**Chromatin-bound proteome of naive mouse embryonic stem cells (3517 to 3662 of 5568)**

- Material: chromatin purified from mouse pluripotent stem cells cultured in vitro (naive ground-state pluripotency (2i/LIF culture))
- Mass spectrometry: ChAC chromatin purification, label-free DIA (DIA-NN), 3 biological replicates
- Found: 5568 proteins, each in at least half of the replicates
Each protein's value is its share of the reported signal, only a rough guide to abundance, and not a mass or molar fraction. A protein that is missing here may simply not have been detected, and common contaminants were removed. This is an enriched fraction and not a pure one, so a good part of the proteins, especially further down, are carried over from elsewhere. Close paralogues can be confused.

| rank | gene | protein | abundance (ppm) | seen in | known location |
| --- | --- | --- | --- | --- | --- |
| 3517 | Ecsit | Evolutionarily conserved signaling intermediate in Toll pathway, mitochondrial | 4.5 | 3/3 | cytoplasm and nucleus |
| 3518 | Acot13 | Acyl-coenzyme A thioesterase 13 | 4.5 | 3/3 | cytoplasm and cytosol |
| 3519 | Pdlim1 | PDZ and LIM domain protein 1 | 4.5 | 3/3 | cytoplasm and cytoskeleton |
| 3520 | Cdkn2aipnl | CDKN2AIP N-terminal-like protein | 4.5 | 2/3 |  |
| 3521 | Arhgef17 | Rho guanine nucleotide exchange factor 17 | 4.5 | 3/3 |  |
| 3522 | Med4 | Mediator of RNA polymerase II transcription subunit 4 | 4.5 | 3/3 | nucleus |
| 3523 | Dzip3 | E3 ubiquitin-protein ligase DZIP3 | 4.5 | 3/3 | cytoplasm |
| 3524 | Gatd3 | Glutamine amidotransferase-like class 1 domain-containing protein 3, mitochondrial | 4.5 | 3/3 | mitochondrion |
| 3525 | Gps1 | COP9 signalosome complex subunit 1 | 4.5 | 3/3 | cytoplasm and nucleus |
| 3526 | Qdpr | Dihydropteridine reductase | 4.4 | 3/3 |  |
| 3527 | Maea | E3 ubiquitin-protein transferase MAEA | 4.4 | 3/3 | cytoplasm and nucleus |
| 3528 | Icam1 | Intercellular adhesion molecule 1 | 4.4 | 3/3 | membrane |
| 3529 | Spc24 | Kinetochore protein Spc24 | 4.4 | 3/3 | nucleus and chromosome |
| 3530 | Nfkb1 | Nuclear factor NF-kappa-B p105 subunit | 4.4 | 2/3 | cytoplasm and nucleus |
| 3531 | Ndufa2 | NADH dehydrogenase [ubiquinone] 1 alpha subcomplex subunit 2 | 4.4 | 3/3 | mitochondrion |
| 3532 | Zbtb38 | CtBP-interacting BTB zinc finger protein | 4.4 | 3/3 |  |
| 3533 | Eefsec | Selenocysteine-specific elongation factor | 4.4 | 3/3 | cytoplasm and nucleus |
| 3534 | Nbr1 | Next to BRCA1 gene 1 protein | 4.4 | 3/3 | cytoplasm and cytoplasmic vesicle |
| 3535 | Ssu72 | RNA polymerase II subunit A C-terminal domain phosphatase SSU72 | 4.4 | 3/3 | nucleus and cytoplasm |
| 3536 | Nisch | Nischarin | 4.4 | 3/3 | cell membrane and cytoplasm |
| 3537 | Trim32 | E3 ubiquitin-protein ligase TRIM32 | 4.4 | 3/3 | cytoplasm |
| 3538 | Slc27a3 | Long-chain fatty acid transport protein 3 | 4.4 | 3/3 | mitochondrion |
| 3539 | Rrm2 | Ribonucleoside-diphosphate reductase subunit M2 | 4.4 | 3/3 | cytoplasm and nucleus |
| 3540 | Ogfod3 | 2-oxoglutarate and iron-dependent oxygenase domain-containing protein 3 | 4.4 | 3/3 | membrane |
| 3541 | Pld3 | 5'-3' exonuclease PLD3 | 4.4 | 3/3 | endoplasmic reticulum and lysosome |
| 3542 | Helb | DNA helicase B | 4.4 | 3/3 | nucleus and cytoplasm |
| 3543 | Cby1 | Protein chibby homolog 1 | 4.4 | 3/3 | nucleus and cytoplasm |
| 3544 | Mrpl11 | Large ribosomal subunit protein uL11m | 4.4 | 3/3 | mitochondrion |
| 3545 | Prmt5 | Protein arginine N-methyltransferase 5 | 4.4 | 3/3 | cytoplasm and nucleus |
| 3546 | Ssx2ip | Afadin- and alpha-actinin-binding protein | 4.4 | 3/3 | cell junction and adherens junction |
| 3547 | Gzf1 | GDNF-inducible zinc finger protein 1 | 4.4 | 3/3 | nucleus and cytoplasm |
| 3548 | Nexmif | Neurite extension and migration factor | 4.4 | 3/3 | nucleus and cytoplasm |
| 3549 | Smarcal1 | SWI/SNF-related matrix-associated actin-dependent regulator of chromatin subfamily A-like protein 1 | 4.4 | 3/3 | nucleus |
| 3550 | Emc10 | ER membrane protein complex subunit 10 | 4.4 | 3/3 | secreted and endoplasmic reticulum |
| 3551 | Slc4a7 | Sodium bicarbonate cotransporter 3 | 4.4 | 3/3 | basolateral cell membrane and apical cell membrane |
| 3552 | Cd276 | CD276 antigen | 4.4 | 3/3 |  |
| 3553 | Lmtk2 | Serine/threonine-protein kinase LMTK2 | 4.4 | 3/3 | membrane |
| 3554 | Wasf2 | Actin-binding protein WASF2 | 4.4 | 3/3 | cytoplasm and cytoskeleton |
| 3555 | Med8 | Mediator of RNA polymerase II transcription subunit 8 | 4.3 | 3/3 | nucleus |
| 3556 | Eif1 | Eukaryotic translation initiation factor 1 | 4.3 | 3/3 | cytoplasm |
| 3557 | Uhrf2 | E3 ubiquitin-protein ligase UHRF2 | 4.3 | 3/3 | nucleus and chromosome |
| 3558 | Pitrm1 | Presequence protease, mitochondrial | 4.3 | 3/3 | mitochondrion |
| 3559 | Cops4 | COP9 signalosome complex subunit 4 | 4.3 | 3/3 | cytoplasm and nucleus |
| 3560 | Naf1 | H/ACA ribonucleoprotein complex non-core subunit NAF1 | 4.3 | 3/3 | cytoplasm and nucleus |
| 3561 | Npat | Protein NPAT | 4.3 | 3/3 | nucleus |
| 3562 | Mitf | Microphthalmia-associated transcription factor | 4.3 | 3/3 | nucleus and cytoplasm |
| 3563 | Hook1 | Protein Hook homolog 1 | 4.3 | 3/3 | cytoplasm and cytoskeleton |
| 3564 | Psph | Phosphoserine phosphatase | 4.3 | 2/3 | cytoplasm and cytosol |
| 3565 | Tmem19 | Transmembrane protein 19 | 4.3 | 3/3 | membrane |
| 3566 | Dmxl1 | DmX-like protein 1 | 4.3 | 3/3 |  |
| 3567 | Scyl1 | N-terminal kinase-like protein | 4.3 | 3/3 | cytoplasm and cytoskeleton |
| 3568 | Usp46 | Ubiquitin carboxyl-terminal hydrolase 46 | 4.3 | 3/3 | cytoplasm |
| 3569 | Ppp4r1 | Serine/threonine-protein phosphatase 4 regulatory subunit 1 | 4.3 | 3/3 |  |
| 3570 | Aup1 | Lipid droplet-regulating VLDL assembly factor AUP1 | 4.3 | 3/3 | endoplasmic reticulum and lipid droplet |
| 3571 | Mri1 | Methylthioribose-1-phosphate isomerase | 4.3 | 3/3 | cytoplasm and nucleus |
| 3572 | Cmip | C-Maf-inducing protein | 4.3 | 3/3 | nucleus and cytoplasm |
| 3573 | Ccdc25 | Coiled-coil domain-containing protein 25 | 4.3 | 3/3 | cell membrane and endomembrane system |
| 3574 | Ube3c | Ubiquitin-protein ligase E3C | 4.3 | 3/3 |  |
| 3575 | Aimp2 | Aminoacyl tRNA synthase complex-interacting multifunctional protein 2 | 4.3 | 3/3 | cytoplasm and cytosol |
| 3576 | Rprd1a | Regulation of nuclear pre-mRNA domain-containing protein 1A | 4.3 | 3/3 | nucleus |
| 3577 | Haus4 | HAUS augmin-like complex subunit 4 | 4.3 | 3/3 | cytoplasm and cytoskeleton |
| 3578 | Gins4 | DNA replication complex GINS protein SLD5 | 4.3 | 3/3 | nucleus and chromosome |
| 3579 | Mettl14 | N(6)-adenosine-methyltransferase non-catalytic subunit METTL14 | 4.3 | 3/3 | nucleus |
| 3580 | Rtn4 | Reticulon-4 | 4.3 | 3/3 | endoplasmic reticulum and cell membrane |
| 3581 | Cbr3 | Carbonyl reductase [NADPH] 3 | 4.3 | 3/3 | cytoplasm |
| 3582 | Timm8a1 | Mitochondrial import inner membrane translocase subunit Tim8 A | 4.3 | 3/3 | mitochondrion |
| 3583 | Wrap53 | Telomerase Cajal body protein 1 | 4.3 | 3/3 | nucleus and cajal body |
| 3584 | Ibtk | Inhibitor of Bruton tyrosine kinase | 4.3 | 3/3 | cytoplasm and membrane |
| 3585 | Rpusd4 | Pseudouridylate synthase RPUSD4, mitochondrial | 4.2 | 3/3 | mitochondrion and nucleus |
| 3586 | Wipf2 | WAS/WASL-interacting protein family member 2 | 4.2 | 3/3 | cytoplasm and cytoskeleton |
| 3587 | Tubb3 | Tubulin beta-3 chain | 4.2 | 3/3 | cytoplasm and cytoskeleton |
| 3588 | Bub1 | Mitotic checkpoint serine/threonine-protein kinase BUB1 | 4.2 | 3/3 | nucleus and chromosome |
| 3589 | Fermt2 | Fermitin family homolog 2 | 4.2 | 3/3 | cytoplasm and cell cortex |
| 3590 | Gpaa1 | GPI-anchor transamidase component GPAA1 | 4.2 | 3/3 | endoplasmic reticulum |
| 3591 | Ubfd1 | Ubiquitin domain-containing protein UBFD1 | 4.2 | 3/3 |  |
| 3592 | Dlst | Dihydrolipoyllysine-residue succinyltransferase component of 2-oxoglutarate dehydrogenase complex, mitochondrial | 4.2 | 3/3 | mitochondrion and nucleus |
| 3593 | Uqcrb | Cytochrome b-c1 complex subunit 7 | 4.2 | 3/3 | mitochondrion |
| 3594 | Pold2 | DNA polymerase delta subunit 2 | 4.2 | 3/3 | nucleus |
| 3595 | Dynlt1 | Dynein light chain Tctex-type 1 | 4.2 | 3/3 | Golgi and cytoplasm |
| 3596 | Prkar2a | cAMP-dependent protein kinase type II-alpha regulatory subunit | 4.2 | 3/3 | cytoplasm and cell membrane |
| 3597 | Txnip | Thioredoxin-interacting protein | 4.2 | 3/3 | cytoplasm |
| 3598 | Fut8 | Alpha-(1,6)-fucosyltransferase | 4.2 | 3/3 | Golgi |
| 3599 | Nsun4 | 5-cytosine rRNA methyltransferase NSUN4 | 4.2 | 3/3 | mitochondrion |
| 3600 | Kdm4c | Lysine-specific demethylase 4C | 4.2 | 3/3 | nucleus |
| 3601 | Shoc2 | Leucine-rich repeat protein SHOC-2 | 4.2 | 3/3 | cytoplasm and nucleus |
| 3602 | Specc1 | Cytospin-B | 4.2 | 3/3 | nucleus and membrane |
| 3603 | Tada2b | Transcriptional adapter | 4.2 | 3/3 |  |
| 3604 | Rap2b | Ras-related protein Rap-2b | 4.2 | 3/3 | recycling endosome membrane |
| 3605 | Rsbn1l | Round spermatid basic protein 1-like | 4.2 | 3/3 |  |
| 3606 | Tead4 | Transcriptional enhancer factor TEF-3 | 4.2 | 3/3 | nucleus |
| 3607 | Acadl | Long-chain specific acyl-CoA dehydrogenase, mitochondrial | 4.2 | 3/3 | mitochondrion |
| 3608 | Hypk | Huntingtin-interacting protein K | 4.2 | 3/3 | nucleus and cytoplasm |
| 3609 | Pik3r4 | Phosphoinositide 3-kinase regulatory subunit 4 | 4.2 | 3/3 | late endosome and cytoplasmic vesicle |
| 3610 | Znf568 | Zinc finger protein 568 | 4.2 | 3/3 | nucleus |
| 3611 | Sec22a | Vesicle-trafficking protein SEC22a | 4.2 | 3/3 | endoplasmic reticulum |
| 3612 | Caprin2 | Caprin-2 | 4.2 | 3/3 | cytoplasm and cell membrane |
| 3613 | Mrpl3 | Large ribosomal subunit protein uL3m | 4.2 | 3/3 | mitochondrion |
| 3614 | Ifitm3 | Interferon-induced transmembrane protein 3 | 4.2 | 3/3 | cell membrane and late endosome membrane |
| 3615 | Wdr1 | WD repeat-containing protein 1 | 4.2 | 3/3 | cytoplasm and cytoskeleton |
| 3616 | Slc30a5 | Proton-coupled zinc antiporter SLC30A5 | 4.2 | 3/3 | Golgi and cytoplasmic vesicle |
| 3617 | Gramd1a | Protein Aster-A | 4.2 | 3/3 | endoplasmic reticulum and cell membrane |
| 3618 | Mtmr6 | Phosphatidylinositol-3,5-bisphosphate 3-phosphatase MTMR6 | 4.1 | 3/3 | cytoplasm and endoplasmic reticulum |
| 3619 | Zfp644 | Zinc finger protein 644 | 4.1 | 3/3 |  |
| 3620 | Ldhb | L-lactate dehydrogenase B chain | 4.1 | 3/3 | cytoplasm and mitochondrion |
| 3621 | Snx5 | Sorting nexin-5 | 4.1 | 3/3 | endosome and early endosome |
| 3622 | Rcn2 | Reticulocalbin-2 | 4.1 | 3/3 | endoplasmic reticulum |
| 3623 | Fgd1 | FYVE, RhoGEF and PH domain-containing protein 1 | 4.1 | 3/3 | cytoplasm and cell projection |
| 3624 | Fcho2 | F-BAR domain only protein 2 | 4.1 | 3/3 | membrane and clathrin-coated pit |
| 3625 | Eif2b3 | Eukaryotic translation initiation factor 2B, subunit 3 | 4.1 | 3/3 |  |
| 3626 | Kmt2c | Histone-lysine N-methyltransferase 2C | 4.1 | 3/3 | nucleus |
| 3627 | Gclm | Glutamate--cysteine ligase regulatory subunit | 4.1 | 3/3 |  |
| 3628 | Cog5 | Conserved oligomeric Golgi complex subunit 5 | 4.1 | 3/3 | cytoplasm and cytosol |
| 3629 | Elof1 | Transcription elongation factor 1 homolog | 4.1 | 3/3 | nucleus and chromosome |
| 3630 | Sestd1 | SEC14 domain and spectrin repeat-containing protein 1 | 4.1 | 3/3 |  |
| 3631 | Cyb5r1 | NADH-cytochrome b5 reductase 1 | 4.1 | 3/3 | membrane |
| 3632 | Nqo1 | NAD(P)H dehydrogenase [quinone] 1 | 4.1 | 3/3 | cytoplasm and cytosol |
| 3633 | Tmed2 | Transmembrane emp24 domain-containing protein 2 | 4.1 | 3/3 | cytoplasmic vesicle membrane and cytoplasmic vesicle |
| 3634 | Znf668 | Zinc finger protein 668 | 4.1 | 3/3 | nucleus |
| 3635 | Stx3 | Syntaxin-3 | 4.1 | 3/3 | membrane and photoreceptor inner segment |
| 3636 | Synm | Synemin | 4.1 | 3/3 | cytoplasm and cytoskeleton |
| 3637 | Slc35e1 | Solute carrier family 35 member E1 | 4.1 | 3/3 | membrane |
| 3638 | Rragb | Ras-related GTP-binding protein B | 4.1 | 3/3 | cytoplasm and lysosome |
| 3639 | Actr10 | Actin-related protein 10 | 4.1 | 3/3 | cytoplasm and cytoskeleton |
| 3640 | P3h1 | Prolyl 3-hydroxylase 1 | 4.1 | 3/3 | endoplasmic reticulum and secreted |
| 3641 | Mcf2 | Mcf.2-transforming sequence | 4.1 | 3/3 |  |
| 3642 | Fnbp1l | Formin-binding protein 1-like | 4.1 | 3/3 | cytoplasm and cytoskeleton |
| 3643 | Mrrf | Ribosome-recycling factor, mitochondrial | 4.1 | 3/3 | mitochondrion |
| 3644 | Ppp2r5e | Serine/threonine-protein phosphatase 2A 56 kDa regulatory subunit epsilon isoform | 4.1 | 3/3 | cytoplasm |
| 3645 | Pla2g6 | 85/88 kDa calcium-independent phospholipase A2 | 4.1 | 3/3 | cytoplasm and cell membrane |
| 3646 | Zgpat | Zinc finger CCCH-type with G patch domain-containing protein | 4.1 | 3/3 | nucleus |
| 3647 | Uggt1 | UDP-glucose:glycoprotein glucosyltransferase 1 | 4.1 | 3/3 | endoplasmic reticulum |
| 3648 | Pfas | Phosphoribosylformylglycinamidine synthase | 4.1 | 3/3 | cytoplasm |
| 3649 | Chchd1 | Small ribosomal subunit protein mS37 | 4.1 | 3/3 | mitochondrion and nucleus |
| 3650 | Vps53 | Vacuolar protein sorting-associated protein 53 homolog | 4.1 | 3/3 | Golgi and endosome membrane |
| 3651 | 1700017B05Rik | RIKEN cDNA 1700017B05 gene | 4.1 | 3/3 |  |
| 3652 | Stx8 | Syntaxin-8 | 4 | 3/3 | membrane |
| 3653 | Gm14399 | Predicted gene 14399 | 4 | 3/3 |  |
| 3654 | Arl8b | ADP-ribosylation factor-like protein 8B | 4 | 3/3 | late endosome membrane and lysosome |
| 3655 | Gpc3 | Glypican-3 | 4 | 3/3 | cell membrane |
| 3656 | Prickle2 | Prickle-like protein 2 | 4 | 3/3 | nucleus |
| 3657 | Slmap | Sarcolemmal membrane-associated protein | 4 | 3/3 | cell membrane and sarcolemma |
| 3658 | Ift172 | Intraflagellar transport protein 172 homolog | 4 | 3/3 | cell projection and cilium |
| 3659 | Babam1 | BRISC and BRCA1-A complex member 1 | 4 | 3/3 | cytoplasm and nucleus |
| 3660 | Ctnna2 | Catenin alpha-2 | 4 | 3/3 | cell membrane and cytoplasm |
| 3661 | Camk2g | Calcium/calmodulin-dependent protein kinase type II subunit gamma | 4 | 3/3 | sarcoplasmic reticulum membrane |
| 3662 | Hexb | Beta-hexosaminidase subunit beta | 4 | 3/3 | lysosome and cytoplasmic vesicle |